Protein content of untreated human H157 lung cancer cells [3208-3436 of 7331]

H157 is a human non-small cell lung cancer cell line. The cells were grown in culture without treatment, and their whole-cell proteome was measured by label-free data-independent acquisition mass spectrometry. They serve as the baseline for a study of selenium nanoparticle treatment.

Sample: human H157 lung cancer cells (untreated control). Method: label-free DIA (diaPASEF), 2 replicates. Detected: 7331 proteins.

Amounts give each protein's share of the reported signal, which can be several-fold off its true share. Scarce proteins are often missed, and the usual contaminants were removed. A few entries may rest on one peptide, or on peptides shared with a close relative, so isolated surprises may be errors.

Protein misato homolog 1 (MSTO1) [Q9BUK6]: 45 ppm; Guanine nucleotide exchange factor MSS4 (RABIF) [P47224]: 45 ppm; Zinc finger Ran-binding domain-containing protein 2 (ZRANB2) [O95218]: 45 ppm; Magnesium-dependent phosphatase 1 (MDP1) [Q86V88]: 45 ppm; GH3 domain-containing protein (GHDC) [Q8N2G8]: 45 ppm; Uracil-DNA glycosylase (UNG) [P13051]: 45 ppm; Syntaxin-binding protein 2 (STXBP2) [Q15833]: 45 ppm; Chromatin target of PRMT1 protein (CHTOP) [Q9Y3Y2]: 45 ppm; Endophilin-B2 (SH3GLB2) [Q9NR46]: 45 ppm; COMM domain-containing protein 5 (COMMD5) [Q9GZQ3]: 45 ppm; Striatin-interacting protein 1 (STRIP1) [Q5VSL9]: 45 ppm; Geranylgeranyl pyrophosphate synthase (GGPS1) [O95749]: 45 ppm; Protein SCO2 homolog, mitochondrial (SCO2) [O43819]: 45 ppm; Cartilage-associated protein (CRTAP) [O75718]: 45 ppm; Conserved oligomeric Golgi complex subunit 7 (COG7) [P83436]: 45 ppm; Translation initiation factor IF-2, mitochondrial (MTIF2) [P46199]: 45 ppm; Enoyl-CoA delta isomerase 2 (ECI2) [O75521]: 45 ppm; TOM1-like protein 2 (TOM1L2) [Q6ZVM7]: 45 ppm; Putative hydrolase DDAH2 (DDAH2) [O95865]: 45 ppm; Retinal rod rhodopsin-sensitive cGMP 3',5'-cyclic phosphodiesterase subunit delta (PDE6D) [O43924]: 45 ppm; Transmembrane 7 superfamily member 3 (TM7SF3) [Q9NS93]: 45 ppm; Replication protein A 32 kDa subunit (RPA2) [P15927]: 45 ppm; DNA polymerase delta catalytic subunit (POLD1) [P28340]: 45 ppm; Succinate dehydrogenase [ubiquinone] cytochrome b small subunit, mitochondrial (SDHD) [O14521]: 45 ppm; Interleukin-13 receptor subunit alpha-1 (IL13RA1) [P78552]: 45 ppm; Chitobiosyldiphosphodolichol beta-mannosyltransferase (ALG1) [Q9BT22]: 45 ppm; Protein Hikeshi (HIKESHI) [Q53FT3]: 45 ppm; Rab-like protein 3 (RABL3) [Q5HYI8]: 45 ppm; Death-inducer obliterator 1 (DIDO1) [Q9BTC0]: 45 ppm; 1-phosphatidylinositol 4,5-bisphosphate phosphodiesterase beta-3 (PLCB3) [Q01970]: 45 ppm.
Caspase activity and apoptosis inhibitor 1 (CAAP1) [Q9H8G2]: 45 ppm; sn-1-specific diacylglycerol lipase ABHD11 (ABHD11) [Q8NFV4]: 45 ppm; DNA polymerase epsilon subunit 4 (POLE4) [Q9NR33]: 44 ppm; Cap-specific mRNA (nucleoside-2'-O-)-methyltransferase 1 (CMTR1) [Q8N1G2]: 44 ppm; Endothelin-converting enzyme 1 (ECE1) [P42892]: 44 ppm; Pre-mRNA-splicing factor 38B (PRPF38B) [Q5VTL8]: 44 ppm; Serine/threonine-protein kinase A-Raf (ARAF) [P10398]: 44 ppm; Polypyrimidine tract-binding protein 2 (PTBP2) [Q9UKA9]: 44 ppm; Serine/threonine-protein kinase mTOR (MTOR) [P42345]: 44 ppm; Cathepsin Z (CTSZ) [Q9UBR2]: 44 ppm; Dipeptidyl peptidase 2 (DPP7) [Q9UHL4]: 44 ppm; Phosphatidate phosphatase LPIN1 (LPIN1) [Q14693]: 44 ppm; Protein DPCD (DPCD) [Q9BVM2]: 44 ppm; Heat shock protein beta-8 (HSPB8) [Q9UJY1]: 44 ppm; NADH dehydrogenase [ubiquinone] 1 alpha subcomplex subunit 7 (NDUFA7) [O95182]: 44 ppm; DNA damage-binding protein 2 (DDB2) [Q92466]: 44 ppm; DNA repair protein complementing XP-C cells (XPC) [Q01831]: 44 ppm; Hepatocyte growth factor receptor (MET) [P08581]: 44 ppm; Protein FRG1 (FRG1) [Q14331]: 44 ppm; Dual E2 ubiquitin-conjugating enzyme/E3 ubiquitin-protein ligase BIRC6 (BIRC6) [Q9NR09]: 44 ppm; Negative elongation factor B (NELFB) [Q8WX92]: 44 ppm; Unconventional myosin-VI (MYO6) [Q9UM54]: 44 ppm; Vacuolar protein sorting-associated protein 4B (VPS4B) [O75351]: 44 ppm; TBC1 domain family member 13 (TBC1D13) [Q9NVG8]: 44 ppm; Brefeldin A-inhibited guanine nucleotide-exchange protein 1 (ARFGEF1) [Q9Y6D6]: 44 ppm; ADP-ribosylhydrolase ARH3 (ADPRS) [Q9NX46]: 44 ppm; Protein tweety homolog 3 (TTYH3) [Q9C0H2]: 44 ppm; Deubiquitinating protein VCPIP1 (VCPIP1) [Q96JH7]: 44 ppm; Transmembrane protein 208 (TMEM208) [Q9BTX3]: 44 ppm; Pseudouridylate synthase 7 homolog (PUS7) [Q96PZ0]: 44 ppm.
L-xylulose reductase (DCXR) [Q7Z4W1]: 44 ppm; Geranylgeranyl transferase type-2 subunit alpha (RABGGTA) [Q92696]: 44 ppm; B-cell CLL/lymphoma 7 protein family member C (BCL7C) [Q8WUZ0]: 44 ppm; Mitochondrial import inner membrane translocase subunit TIM14 (DNAJC19) [Q96DA6]: 44 ppm; [F-actin]-monooxygenase MICAL2 (MICAL2) [O94851]: 44 ppm; Set1/Ash2 histone methyltransferase complex subunit ASH2 (ASH2L) [Q9UBL3]: 44 ppm; Poly(A) polymerase alpha (PAPOLA) [P51003]: 44 ppm; Caspase-3 (CASP3) [P42574]: 44 ppm; Signal peptide peptidase-like 2A (SPPL2A) [Q8TCT8]: 44 ppm; Golgin subfamily A member 5 (GOLGA5) [Q8TBA6]: 44 ppm; Methionine-R-sulfoxide reductase B3 (MSRB3) [Q8IXL7]: 44 ppm; RNA-binding protein 27 (RBM27) [Q9P2N5]: 43 ppm; Cell cycle control protein 50A (TMEM30A) [Q9NV96]: 43 ppm; Carbonic anhydrase 2 (CA2) [P00918]: 43 ppm; Zinc finger protein 579 (ZNF579) [Q8NAF0]: 43 ppm; Golgi apparatus membrane protein TVP23 homolog C (TVP23C) [Q96ET8]: 43 ppm; Coilin (COIL) [P38432]: 43 ppm; tRNA (adenine(58)-N(1))-methyltransferase catalytic subunit TRMT61A (TRMT61A) [Q96FX7]: 43 ppm; Acyl-coenzyme A thioesterase 8 (ACOT8) [O14734]: 43 ppm; Ubiquitin thioesterase otulin (OTULIN) [Q96BN8]: 43 ppm; Lymphokine-activated killer T-cell-originated protein kinase (PBK) [Q96KB5]: 43 ppm; Guanine nucleotide-binding protein-like 1 (GNL1) [P36915]: 43 ppm; Rab11 family-interacting protein 1 (RAB11FIP1) [Q6WKZ4]: 43 ppm; Glutamine-dependent NAD(+) synthetase (NADSYN1) [Q6IA69]: 43 ppm; Ras GTPase-activating-like protein IQGAP2 (IQGAP2) [Q13576]: 43 ppm; Charged multivesicular body protein 2b (CHMP2B) [Q9UQN3]: 43 ppm; Golgi to ER traffic protein 4 homolog (GET4) [Q7L5D6]: 43 ppm; WASH complex subunit 2C (WASHC2C) [Q9Y4E1]: 43 ppm; Acyl-CoA-binding domain-containing protein 6 (ACBD6) [Q9BR61]: 43 ppm; Peptidylprolyl isomerase domain and WD repeat-containing protein 1 (PPWD1) [Q96BP3]: 43 ppm.
Chitinase domain-containing protein 1 (CHID1) [Q9BWS9]: 43 ppm; Exosome complex component RRP40 (EXOSC3) [Q9NQT5]: 43 ppm; Vacuolar protein-sorting-associated protein 36 (VPS36) [Q86VN1]: 43 ppm; Centromere/kinetochore protein zw10 homolog (ZW10) [O43264]: 43 ppm; Protein PAT1 homolog 1 (PATL1) [Q86TB9]: 43 ppm; Centrosomal protein 43 (CEP43) [O95684]: 43 ppm; Sister chromatid cohesion protein PDS5 homolog A (PDS5A) [Q29RF7]: 43 ppm; C1GALT1-specific chaperone 1 (C1GALT1C1) [Q96EU7]: 43 ppm; Dynactin subunit 4 (DCTN4) [Q9UJW0]: 43 ppm; Cyclin-dependent kinase inhibitor 1 (CDKN1A) [P38936]: 43 ppm; Echinoderm microtubule-associated protein-like 2 (EML2) [O95834]: 43 ppm; Serine/threonine-protein phosphatase 6 regulatory subunit 3 (PPP6R3) [Q5H9R7]: 43 ppm; ATP-binding cassette sub-family C member 4 (ABCC4) [O15439]: 43 ppm; NEDD8 ultimate buster 1 (NUB1) [Q9Y5A7]: 43 ppm; ATP synthase mitochondrial F1 complex assembly factor 1 (ATPAF1) [Q5TC12]: 43 ppm; Leucine-rich repeat-containing protein 57 (LRRC57) [Q8N9N7]: 43 ppm; DCN1-like protein 5 (DCUN1D5) [Q9BTE7]: 43 ppm; Chromobox protein homolog 8 (CBX8) [Q9HC52]: 43 ppm; Protein WWC3 (WWC3) [Q9ULE0]: 43 ppm; Mitochondrial carnitine/acylcarnitine carrier protein (SLC25A20) [O43772]: 43 ppm; DnaJ homolog subfamily C member 2 (DNAJC2) [Q99543]: 43 ppm; MICOS complex subunit MIC27 (APOOL) [Q6UXV4]: 43 ppm; V-type proton ATPase 116 kDa subunit a 2 (ATP6V0A2) [Q9Y487]: 43 ppm; Transforming acidic coiled-coil-containing protein 2 (TACC2) [O95359]: 43 ppm; Retinoblastoma-binding protein 5 (RBBP5) [Q15291]: 43 ppm; Sodium-coupled neutral amino acid transporter 7 (SLC38A7) [Q9NVC3]: 43 ppm; Protein FAM91A1 (FAM91A1) [Q658Y4]: 42 ppm; Translation initiation factor eIF2B subunit delta (EIF2B4) [Q9UI10]: 42 ppm; Exocyst complex component 8 (EXOC8) [Q8IYI6]: 42 ppm; Secretory carrier-associated membrane protein 4 (SCAMP4) [Q969E2]: 42 ppm.
Deoxyhypusine hydroxylase (DOHH) [Q9BU89]: 42 ppm; Vacuolar protein sorting-associated protein 11 homolog (VPS11) [Q9H270]: 42 ppm; PTB domain-containing engulfment adapter protein 1 (GULP1) [Q9UBP9]: 42 ppm; RanBP-type and C3HC4-type zinc finger-containing protein 1 (RBCK1) [Q9BYM8]: 42 ppm; Syntaxin-17 (STX17) [P56962]: 42 ppm; DDB1- and CUL4-associated factor 7 (DCAF7) [P61962]: 42 ppm; A-kinase anchor protein 8-like (AKAP8L) [Q9ULX6]: 42 ppm; General transcription factor IIF subunit 1 (GTF2F1) [P35269]: 42 ppm; Mitochondrial import inner membrane translocase subunit Tim22 (TIMM22) [Q9Y584]: 42 ppm; Cyclin-dependent kinase 2 (CDK2) [P24941]: 42 ppm; Exocyst complex component 1 (EXOC1) [Q9NV70]: 42 ppm; Activating signal cointegrator 1 complex subunit 1 (ASCC1) [Q8N9N2]: 42 ppm; DNA repair protein XRCC1 (XRCC1) [P18887]: 42 ppm; Bax inhibitor 1 (TMBIM6) [P55061]: 42 ppm; Autophagy-related protein 16-1 (ATG16L1) [Q676U5]: 42 ppm; Ras-related protein Rab-23 (RAB23) [Q9ULC3]: 42 ppm; Biogenesis of lysosome-related organelles complex 1 subunit 1 (BLOC1S1) [P78537]: 42 ppm; Negative elongation factor C/D (NELFCD) [Q8IXH7]: 42 ppm; Reticulophagy regulator 2 (RETREG2) [Q8NC44]: 42 ppm; NADH-ubiquinone oxidoreductase chain 5 (MT-ND5) [P03915]: 42 ppm; Succinate dehydrogenase cytochrome b560 subunit, mitochondrial (SDHC) [Q99643]: 42 ppm; Cytochrome P450 1B1 (CYP1B1) [Q16678]: 42 ppm; Retinoid-inducible serine carboxypeptidase (SCPEP1) [Q9HB40]: 42 ppm; ER membrane protein complex subunit 9 (EMC9) [Q9Y3B6]: 42 ppm; Epidermal growth factor receptor substrate 15-like 1 (EPS15L1) [Q9UBC2]: 42 ppm; Phosphatidate cytidylyltransferase 2 (CDS2) [O95674]: 42 ppm; Pre-mRNA-splicing factor ATP-dependent RNA helicase PRP16 (DHX38) [Q92620]: 42 ppm; Exonuclease 3'-5' domain-containing protein 2 (EXD2) [Q9NVH0]: 42 ppm; Cyclic AMP-responsive element-binding protein 1 (CREB1) [P16220]: 42 ppm; Ran-binding protein 3 (RANBP3) [Q9H6Z4]: 42 ppm.
Protein AATF (AATF) [Q9NY61]: 42 ppm; Protein GPR107 (GPR107) [Q5VW38]: 42 ppm; Serine/threonine-protein phosphatase 6 regulatory ankyrin repeat subunit A (ANKRD28) [O15084]: 42 ppm; F-box-like/WD repeat-containing protein TBL1XR1 (TBL1XR1) [Q9BZK7]: 42 ppm; Lipoamide acyltransferase component of branched-chain alpha-keto acid dehydrogenase complex, mitochondrial (DBT) [P11182]: 42 ppm; AP-1 complex subunit sigma-1A (AP1S1) [P61966]: 42 ppm; Nicotinamide/nicotinic acid mononucleotide adenylyltransferase 1 (NMNAT1) [Q9HAN9]: 42 ppm; Cysteine-rich PDZ-binding protein (CRIPT) [Q9P021]: 42 ppm; Antigen peptide transporter 2 (TAP2) [Q03519]: 42 ppm; DnaJ homolog subfamily C member 13 (DNAJC13) [O75165]: 42 ppm; Ataxin-3 (ATXN3) [P54252]: 42 ppm; Protein FAM114A2 (FAM114A2) [Q9NRY5]: 42 ppm; Serine/threonine-protein kinase 38 (STK38) [Q15208]: 42 ppm; Protein SAAL1 (SAAL1) [Q96ER3]: 41 ppm; Eukaryotic translation initiation factor 4E type 2 (EIF4E2) [O60573]: 41 ppm; GRIP1-associated protein 1 (GRIPAP1) [Q4V328]: 41 ppm; Magnesium transporter NIPA1 (NIPA1) [Q7RTP0]: 41 ppm; Activin receptor type-1 (ACVR1) [Q04771]: 41 ppm; Surfeit locus protein 2 (SURF2) [Q15527]: 41 ppm; Nucleoporin NUP188 (NUP188) [Q5SRE5]: 41 ppm; Sperm-associated antigen 7 (SPAG7) [O75391]: 41 ppm; Ribonucleoside-diphosphate reductase subunit M2 (RRM2) [P31350]: 41 ppm; Retinaldehyde dehydrogenase 3 (ALDH1A3) [P47895]: 41 ppm; Eukaryotic peptide chain release factor GTP-binding subunit ERF3B (GSPT2) [Q8IYD1]: 41 ppm; Carnosine N-methyltransferase (CARNMT1) [Q8N4J0]: 41 ppm; UDP-N-acetylhexosamine pyrophosphorylase-like protein 1 (UAP1L1) [Q3KQV9]: 41 ppm; Interferon-related developmental regulator 2 (IFRD2) [Q12894]: 41 ppm; Transmembrane protein 179B (TMEM179B) [Q7Z7N9]: 41 ppm; Importin subunit alpha-5 (KPNA1) [P52294]: 41 ppm; Lysine-rich nucleolar protein 1 (KNOP1) [Q1ED39]: 41 ppm.
Prolyl 4-hydroxylase subunit alpha-2 (P4HA2) [O15460]: 41 ppm; Glycerol-3-phosphate dehydrogenase 1-like protein (GPD1L) [Q8N335]: 41 ppm; AMSH-like protease (STAMBPL1) [Q96FJ0]: 41 ppm; Trafficking protein particle complex subunit 1 (TRAPPC1) [Q9Y5R8]: 41 ppm; Ribonucleases P/MRP protein subunit POP1 (POP1) [Q99575]: 41 ppm; COP9 signalosome complex subunit 7a (COPS7A) [Q9UBW8]: 41 ppm; Trafficking protein particle complex subunit 2-like protein (TRAPPC2L) [Q9UL33]: 41 ppm; DnaJ homolog subfamily C member 1 (DNAJC1) [Q96KC8]: 41 ppm; Oxidized purine nucleoside triphosphate hydrolase (NUDT1) [P36639]: 41 ppm; Monocarboxylate transporter 7 (SLC16A6) [O15403]: 41 ppm; Disks large-associated protein 4 (DLGAP4) [Q9Y2H0]: 41 ppm; A-kinase anchor protein 17A (AKAP17A) [Q02040]: 41 ppm; Inactive tyrosine-protein kinase PRAG1 (PRAG1) [Q86YV5]: 41 ppm; Laminin subunit alpha-5 (LAMA5) [O15230]: 41 ppm; Conserved oligomeric Golgi complex subunit 3 (COG3) [Q96JB2]: 41 ppm; Polyribonucleotide 5'-hydroxyl-kinase Clp1 (CLP1) [Q92989]: 41 ppm; Transcription initiation factor IIB (GTF2B) [Q00403]: 41 ppm; AP2-associated protein kinase 1 (AAK1) [Q2M2I8]: 41 ppm; Small VCP/p97-interacting protein (SVIP) [Q8NHG7]: 41 ppm; Structural maintenance of chromosomes flexible hinge domain-containing protein 1 (SMCHD1) [A6NHR9]: 41 ppm; MOB kinase activator 2 (MOB2) [Q70IA6]: 41 ppm; Uncharacterized protein FLJ45252 (Q6ZSR9): 41 ppm; Telomeric repeat-binding factor 2-interacting protein 1 (TERF2IP) [Q9NYB0]: 41 ppm; THO complex subunit 3 (THOC3) [Q96J01]: 41 ppm; tRNA-splicing endonuclease subunit Sen54 (TSEN54) [Q7Z6J9]: 41 ppm; Immediate early response 3-interacting protein 1 (IER3IP1) [Q9Y5U9]: 41 ppm; Cystine/glutamate transporter (SLC7A11) [Q9UPY5]: 41 ppm; Thiol S-methyltransferase TMT1B (TMT1B) [Q6UX53]: 41 ppm; Heat shock 70 kDa protein 13 (HSPA13) [P48723]: 41 ppm; Methylcrotonoyl-CoA carboxylase subunit alpha, mitochondrial (MCCC1) [Q96RQ3]: 41 ppm.
Golgin subfamily A member 2 (GOLGA2) [Q08379]: 41 ppm; Ribose-5-phosphate isomerase (RPIA) [P49247]: 41 ppm; Peroxisomal membrane protein PEX14 (PEX14) [O75381]: 41 ppm; Diacylglycerol lipase-beta (DAGLB) [Q8NCG7]: 41 ppm; Transmembrane protein 135 (TMEM135) [Q86UB9]: 41 ppm; Signal transducing adapter molecule 2 (STAM2) [O75886]: 41 ppm; DIS3-like exonuclease 2 (DIS3L2) [Q8IYB7]: 41 ppm; Ubiquitin-protein ligase E3A (UBE3A) [Q05086]: 41 ppm; Disks large homolog 1 (DLG1) [Q12959]: 41 ppm; E3 ubiquitin-protein ligase PPP1R11 (PPP1R11) [O60927]: 41 ppm; Ubiquilin-2 (UBQLN2) [Q9UHD9]: 41 ppm; Endonuclease G, mitochondrial (ENDOG) [Q14249]: 41 ppm; Dipeptidyl peptidase 1 (CTSC) [P53634]: 41 ppm; Translation initiation factor eIF2B subunit gamma (EIF2B3) [Q9NR50]: 41 ppm; Pleckstrin homology-like domain family A member 2 (PHLDA2) [Q53GA4]: 41 ppm; RNA-binding protein with multiple splicing (RBPMS) [Q93062]: 41 ppm; Solute carrier family 2, facilitated glucose transporter member 6 (SLC2A6) [Q9UGQ3]: 40 ppm; Protocadherin gamma-A6 (PCDHGA6) [Q9Y5G7]: 40 ppm; Major centromere autoantigen B (CENPB) [P07199]: 40 ppm.